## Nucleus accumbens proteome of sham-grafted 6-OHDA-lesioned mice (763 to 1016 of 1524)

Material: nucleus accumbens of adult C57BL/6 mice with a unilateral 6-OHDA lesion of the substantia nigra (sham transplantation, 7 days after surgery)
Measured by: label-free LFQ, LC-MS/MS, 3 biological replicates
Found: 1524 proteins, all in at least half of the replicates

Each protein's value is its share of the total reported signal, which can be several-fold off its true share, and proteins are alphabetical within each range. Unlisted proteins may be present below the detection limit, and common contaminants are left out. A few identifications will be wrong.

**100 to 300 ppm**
gene	description
Ap3b2	AP-3 complex subunit beta-2
Cd9	CD9 antigen
Gdap1	Ganglioside-induced differentiation-associated protein 1
Gpr158	Metabotropic glycine receptor
Kif2a	Kinesin-like protein KIF2A
Mpi	Mannose-6-phosphate isomerase
Ndrg4	Protein NDRG4
Ndufb8	NADH dehydrogenase [ubiquinone] 1 beta subcomplex subunit 8, mitochondrial
Nrxn3	Neurexin-3
Pals2	Protein PALS2
Pdcd6ip	Programmed cell death 6-interacting protein
Phpt1	14 kDa phosphohistidine phosphatase
Pip5k1c	Phosphatidylinositol 4-phosphate 5-kinase type-1 gamma
Prxl2a	Peroxiredoxin-like 2A
Psmb2	Proteasome subunit beta type-2
Rab3b	Ras-related protein Rab-3B
Tollip	Toll-interacting protein
Tst	Thiosulfate sulfurtransferase
Ube2d2/Ube2d3/Ube2d2b	Ubiquitin-conjugating enzyme E2 D2
Vps26b	Vacuolar protein sorting-associated protein 26B

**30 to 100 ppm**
gene_name	description
Abi1	Abl interactor 1
Acp1	Low molecular weight phosphotyrosine protein phosphatase
Acsf2	Medium-chain acyl-CoA ligase ACSF2, mitochondrial
Adam23	Disintegrin and metalloproteinase domain-containing protein 23
Adk	Adenosine kinase
Adss2	Adenylosuccinate synthetase isozyme 2
Agk	Acylglycerol kinase, mitochondrial
Ahcyl2	Putative adenosylhomocysteinase 3
Ahsa1	Activator of 90 kDa heat shock protein ATPase homolog 1
Aldh9a1	4-trimethylaminobutyraldehyde dehydrogenase
Ank3	Ankyrin-3
App	Amyloid-beta precursor protein
Arf4	ADP-ribosylation factor 4
Arf6	ADP-ribosylation factor 6
Arl8a	ADP-ribosylation factor-like protein 8A
Arpc5l	Actin-related protein 2/3 complex subunit 5-like protein
Atp6ap1	V-type proton ATPase subunit S1
Atp6v1g1	V-type proton ATPase subunit G 1
Atxn10	Ataxin-10
Bcas1	Breast carcinoma-amplified sequence 1 homolog
Blmh	Bleomycin hydrolase
Bphl	Serine hydrolase BPHL
Bsg	Basigin
C2cd2l	Phospholipid transfer protein C2CD2L
Cab39	Calcium-binding protein 39
Cacna2d2	Voltage-dependent calcium channel subunit alpha-2/delta-2
Cacybp	Calcyclin-binding protein
Camk1d	Calcium/calmodulin-dependent protein kinase type 1D
Camk2g	Calcium/calmodulin-dependent protein kinase type II subunit gamma
Capn2	Calpain-2 catalytic subunit
Capns1	Calpain small subunit 1
Cask	Peripheral plasma membrane protein CASK
Cdc37	Hsp90 co-chaperone Cdc37
Cdh2	Cadherin-2
Cdipt	CDP-diacylglycerol--inositol 3-phosphatidyltransferase
Cdk5	Cyclin-dependent kinase 5
Ckap5	Cytoskeleton-associated protein 5
Clasp2	CLIP-associating protein 2
Cldn11	Claudin-11
Clpp	ATP-dependent Clp protease proteolytic subunit, mitochondrial
Cops2	COP9 signalosome complex subunit 2
Cops3	COP9 signalosome complex subunit 3
Cops5	COP9 signalosome complex subunit 5
Cops7a	COP9 signalosome complex subunit 7a
Cops8	COP9 signalosome complex subunit 8
Coro1b	Coronin-1B
Coro1c	Coronin-1C
Cpe	Carboxypeptidase E
Cpne5	Copine-5
Cryab	Alpha-crystallin B chain
Cryz	Quinone oxidoreductase
Csnk2a1	Casein kinase II subunit alpha
Cttn	Src substrate cortactin
Dclk1	Serine/threonine-protein kinase DCLK1
Ddb1	DNA damage-binding protein 1
Ddc	Aromatic-L-amino-acid decarboxylase
Ddx1	ATP-dependent RNA helicase DDX1
Dgkb	Diacylglycerol kinase beta
Diras2	GTP-binding protein Di-Ras2
Dnaja1	DnaJ homolog subfamily A member 1
Dnaja2	DnaJ homolog subfamily A member 2
Dusp3	Dual specificity protein phosphatase 3
Eci1	Enoyl-CoA delta isomerase 1, mitochondrial
Eef1d	Elongation factor 1-delta
Erlin2	Erlin-2
Etfdh	Electron transfer flavoprotein-ubiquinone oxidoreductase, mitochondrial
Fahd2a	Oxaloacetate tautomerase Fahd2a, mitochondrial
Fam162a	Protein FAM162A
Fbxl16	F-box/LRR-repeat protein 16
Fkbp2	Peptidyl-prolyl cis-trans isomerase FKBP2
Flot1	Flotillin-1
Fth1	Ferritin heavy chain
Ganab	Neutral alpha-glucosidase AB
Gcsh	Glycine cleavage system H protein, mitochondrial
Gdap1l1	Ganglioside-induced differentiation-associated protein 1-like 1
Gmps	GMP synthase [glutamine-hydrolyzing]
Gna11	Guanine nucleotide-binding protein subunit alpha-11
Gna13	Guanine nucleotide-binding protein subunit alpha-13
Gnas	Guanine nucleotide-binding protein G(s) subunit alpha isoforms short
Gpd1	Glycerol-3-phosphate dehydrogenase [NAD(+)], cytoplasmic
Gps1	COP9 signalosome complex subunit 1
Gpx4	Phospholipid hydroperoxide glutathione peroxidase GPX4
Grhpr	Glyoxylate reductase/hydroxypyruvate reductase
Gsn	Gelsolin
Gsta4	Glutathione S-transferase A4
Gucy1b1	Guanylate cyclase soluble subunit beta-1
Hdhd2	Haloacid dehalogenase-like hydrolase domain-containing protein 2
Hibadh	3-hydroxyisobutyrate dehydrogenase, mitochondrial
Hnrnpa1	Heterogeneous nuclear ribonucleoprotein A1
Hnrnpab	Heterogeneous nuclear ribonucleoprotein A/B
Hnrnpdl	Heterogeneous nuclear ribonucleoprotein D-like
Hnrnpm	Heterogeneous nuclear ribonucleoprotein M
Homer1	Homer protein homolog 1
Hyou1	Hypoxia up-regulated protein 1
Iars2	Isoleucine--tRNA ligase, mitochondrial
Ilf2	Interleukin enhancer-binding factor 2
Inpp1	Inositol polyphosphate 1-phosphatase
Ipo5	Importin-5
Ipo7	Importin-7
Iqsec1	IQ motif and SEC7 domain-containing protein 1
Kbtbd11	Kelch repeat and BTB domain-containing protein 11
Kcna2	Potassium voltage-gated channel subfamily A member 2
Kcnj10	ATP-sensitive inward rectifier potassium channel 10
Kctd12	BTB/POZ domain-containing protein KCTD12
Khsrp	Far upstream element-binding protein 2
Kiaa0513	Uncharacterized protein KIAA0513
Kif5c	Kinesin heavy chain isoform 5C
Klc1	Kinesin light chain 1
Lamp5	Lysosome-associated membrane glycoprotein 5
Lmna	Prelamin-A/C
Lmnb1	Lamin-B1
Lmnb2	Lamin-B2
Lrpprc	Leucine-rich PPR motif-containing protein, mitochondrial
Macroh2a1	Core histone macro-H2A.1
Mal2	Protein MAL2
Map4	Microtubule-associated protein 4
Mapre1	Microtubule-associated protein RP/EB family member 1
Mat2a	S-adenosylmethionine synthase isoform type-2
Me1	NADP-dependent malic enzyme
Mff	Mitochondrial fission factor
Mpc2	Mitochondrial pyruvate carrier 2
Msn	Moesin
Mtnd1	NADH-ubiquinone oxidoreductase chain 1
Mtnd4	NADH-ubiquinone oxidoreductase chain 4
Mtx2	Metaxin-2
Nap1l4	Nucleosome assembly protein 1-like 4
Ncam2	Neural cell adhesion molecule 2
Ncan	Neurocan core protein
Ncs1	Neuronal calcium sensor 1
Ndrg3	Protein NDRG3
Ndufb3	NADH dehydrogenase [ubiquinone] 1 beta subcomplex subunit 3
Ndufb6	NADH dehydrogenase [ubiquinone] 1 beta subcomplex subunit 6
Nebl	LIM zinc-binding domain-containing Nebulette
Necab2	N-terminal EF-hand calcium-binding protein 2
Nherf1	Na(+)/H(+) exchange regulatory cofactor NHE-RF1
Nono	Non-POU domain-containing octamer-binding protein
Nudc	Nuclear migration protein nudC
Nudt3	Diphosphoinositol polyphosphate phosphohydrolase 1
Pacs1	Phosphofurin acidic cluster sorting protein 1
Pccb	Propionyl-CoA carboxylase beta chain, mitochondrial
Pde1a	Dual specificity calcium/calmodulin-dependent 3',5'-cyclic nucleotide phosphodiesterase 1A
Pin1	Peptidyl-prolyl cis-trans isomerase NIMA-interacting 1
Pllp	Plasmolipin
Plpp3	Phospholipid phosphatase 3
Plppr4	Phospholipid phosphatase-related protein type 4
Pls3	Plastin-3
Ppa2	Inorganic pyrophosphatase 2, mitochondrial
Ppfia3	Liprin-alpha-3
Ppme1	Protein phosphatase methylesterase 1
Ppp1ca	Serine/threonine-protein phosphatase PP1-alpha catalytic subunit
Ppp1r2	Protein phosphatase inhibitor 2
Ppp1r9b	Neurabin-2
Ppp2r5e	Serine/threonine-protein phosphatase 2A 56 kDa regulatory subunit epsilon isoform
Ppp5c	Serine/threonine-protein phosphatase 5
Prep	Prolyl endopeptidase
Psma1	Proteasome subunit alpha type-1
Psma3	Proteasome subunit alpha type-3
Psma4	Proteasome subunit alpha type-4
Psmb3	Proteasome subunit beta type-3
Psmb5	Proteasome subunit beta type-5
Psmb6	Proteasome subunit beta type-6
Psmc2	26S proteasome regulatory subunit 7
Psmc6	26S proteasome regulatory subunit 10B
Psmd1	26S proteasome non-ATPase regulatory subunit 1
Psmd2	26S proteasome non-ATPase regulatory subunit 2
Psmd5	26S proteasome non-ATPase regulatory subunit 5
Ptk2b	Protein-tyrosine kinase 2-beta
Purb	Transcriptional regulator protein Pur-beta
Pvalb	Parvalbumin alpha
Rab18	Ras-related protein Rab-18
Rab5b	Ras-related protein Rab-5B
Rad23b	UV excision repair protein RAD23 homolog B
Rasal1	RasGAP-activating-like protein 1
Rbmx/Rbmxl1	RNA-binding motif protein, X chromosome
Rcn2	Reticulocalbin-2
Rnh1	Ribonuclease inhibitor
Rnpep	Aminopeptidase B
Rock2	Rho-associated protein kinase 2
Rpl30	Large ribosomal subunit protein eL30
Rpl7	Large ribosomal subunit protein uL30
Rps12	Small ribosomal subunit protein eS12
Rps15a	Small ribosomal subunit protein uS8
Rps16	Small ribosomal subunit protein uS9
Rps17	Small ribosomal subunit protein eS17
Rps28	Small ribosomal subunit protein eS28
Rps9	Small ribosomal subunit protein uS4
Scn3a	Sodium channel protein type 3 subunit alpha
Sec13	Protein SEC13 homolog
Septin2	Septin-2
Septin9	Septin-9
Sh3bgrl	Adapter Sh3bgrl
Sh3bgrl2	SH3 domain-binding glutamic acid-rich-like protein 2
Sh3gl3	Endophilin-A3
Slc2a1	Solute carrier family 2, facilitated glucose transporter member 1
Slc44a1	Choline transporter-like protein 1
Snrpd3	Small nuclear ribonucleoprotein Sm D3
Sptb	Spectrin beta chain, erythrocytic
Sqstm1	Sequestosome-1
Sri	Sorcin
Srsf1	Serine/arginine-rich splicing factor 1
Srsf3	Serine/arginine-rich splicing factor 3
Strap	Serine-threonine kinase receptor-associated protein
Stx12	Syntaxin-12
Stx7	Syntaxin-7
Sugt1	Protein SGT1 homolog
Sv2c	Synaptic vesicle glycoprotein 2C
Syncrip	Heterogeneous nuclear ribonucleoprotein Q
Synpo	Synaptopodin
Syt2	Synaptotagmin-2
Tardbp	TAR DNA-binding protein 43
Tmem30a	Cell cycle control protein 50A
Tomm22	Mitochondrial import receptor subunit TOM22 homolog
Tpd52l2	Tumor protein D54
Tprg1l	Tumor protein p63-regulated gene 1-like protein
Trim2	Tripartite motif-containing protein 2
Tsn	Translin
Ttyh1	Protein tweety homolog 1
Txnl1	Thioredoxin-like protein 1
Txnrd1	Thioredoxin reductase 1, cytoplasmic
Ube2o	(E3-independent) E2 ubiquitin-conjugating enzyme UBE2O
Uchl3/Uchl4	Ubiquitin carboxyl-terminal hydrolase isozyme L3
Ugp2	UTP--glucose-1-phosphate uridylyltransferase
Uso1	General vesicular transport factor p115
Usp14	Ubiquitin carboxyl-terminal hydrolase 14
Usp9x	Ubiquitin carboxyl-terminal hydrolase 9X
Vamp1	Vesicle-associated membrane protein 1
Vapb	Vesicle-associated membrane protein-associated protein B
Vcl	Vinculin
Vim	Vimentin
Wasf1	Actin-binding protein WASF1
Wdr37	WD repeat-containing protein 37
Xpo1	Exportin-1
Yars1	Tyrosine--tRNA ligase, cytoplasmic
Ykt6	Synaptobrevin homolog YKT6